# Nelfe Negative elongation factor E, Rattus norvegicus [Q6MG75]

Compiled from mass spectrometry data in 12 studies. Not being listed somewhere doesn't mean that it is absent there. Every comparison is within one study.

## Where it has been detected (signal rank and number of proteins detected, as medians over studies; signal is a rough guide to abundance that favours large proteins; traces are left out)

R28 cells | #1600 of 4200 (1 study)
PC12 cells | #1900 of 3900 (1 study)
neurointermediate lobe of pituitary | #2700 of 7400 (2 studies, 2600 to 2700)
cultured neuronal cells | #2500 of 6300 (1 study)
INS-1 cells | #2300 of 5000 (1 study)
INS-1E cells | #3300 of 10000 (1 study)
heart primordium | #2900 of 7200 (1 study)
primitive heart tube | #3300 of 7100 (1 study)
spermatocytes | #3000 of 4300 (1 study)
bone marrow mesenchymal stromal cells | #4400 of 7300 (1 study)
NR8383 cells | #4100 of 6000 (1 study)

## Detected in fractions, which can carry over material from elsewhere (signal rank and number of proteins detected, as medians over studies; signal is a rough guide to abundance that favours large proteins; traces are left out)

INS-1E cells, membranes | #2100 of 9300 (1 study)
INS-1E cells, nucleus | #2600 of 9300 (1 study)

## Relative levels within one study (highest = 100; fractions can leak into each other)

fractions of INS-1E cells: membranes 100, nucleus 84, whole 52, cytoplasm 28

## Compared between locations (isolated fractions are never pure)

Rattus norvegicus INS-1E cells; cytoplasm vs total lysate: 2.4-fold lower (n=3)
Rattus norvegicus INS-1E cells; membrane fraction vs total lysate: 1.5-fold higher (n=3)

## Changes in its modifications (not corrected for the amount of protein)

S115 phosphorylation (Q6MG75): differentiated rat L6 myotubes; hyperosmotic stress vs untreated: 1.8-fold higher (n=3)
S51 phosphorylation (Q6MG75): differentiated rat L6 myotubes; thapsigargin vs untreated: 3.4-fold higher (n=4)
S51 phosphorylation (Q6MG75): differentiated rat L6 myotubes; hyperosmotic stress vs untreated: 4.3-fold higher (n=3)